Pseudomonas putida Acetolactate synthase (PP_1157) [Q877U6]

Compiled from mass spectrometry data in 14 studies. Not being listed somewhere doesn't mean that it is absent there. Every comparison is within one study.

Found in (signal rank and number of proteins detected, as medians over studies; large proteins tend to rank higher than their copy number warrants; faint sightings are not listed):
  cultured cells [no. 300 of 2000 (14 studies, middle half 210 to 440)]

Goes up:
  isoprenol vs no isoprenol — Pseudomonas putida KT2440 strain HGL0496 cultured in M9 glucose medium — 1.6x (n=3)
  isoprenol vs no isoprenol — Pseudomonas putida KT2440 strain HGL0638 cultured in M9 glucose medium — 1.8x (n=3)
  isoprenol vs no isoprenol — Pseudomonas putida KT2440 strain HGL0640 cultured in M9 glucose medium — 2x (n=3)
  CRISPRi of PP_0812, PP_1769 vs control strain — Pseudomonas putida KT2440 isoprenol-producing CRISPRi strains — 1.6x (n=3)
  CRISPRi of PP_0813, PP_0815, PP_1317 vs control strain — Pseudomonas putida KT2440 isoprenol-producing CRISPRi strains — 1.7x (n=3)
  CRISPRi PP_0368+PP_0751+PP_4189 vs control strain — Pseudomonas putida KT2440 CRISPRi strains engineered for isoprenol production — 7.2x (n=3)
  CRISPRi PP_0368+PP_0812+PP_4189 vs control strain — Pseudomonas putida KT2440 CRISPRi strains engineered for isoprenol production — 2.1x (n=3)
  CRISPRi PP_0751+PP_0814+PP_4189 vs control strain — Pseudomonas putida KT2440 CRISPRi strains engineered for isoprenol production — 1.9x (n=3)
  CRISPRi PP_0751+PP_0815+PP_4189 vs control strain — Pseudomonas putida KT2440 CRISPRi strains engineered for isoprenol production — 1.6x (n=3); this study has 7 more such comparisons

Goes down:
  acetate vs glucose as carbon source — Pseudomonas putida KT2440 wild-type strain cultures — 1.7x (n=3)
  48 h vs 8 h in deepwell plates — Pseudomonas putida KT2440 engineered strain 2595 — 2.2x (n=3)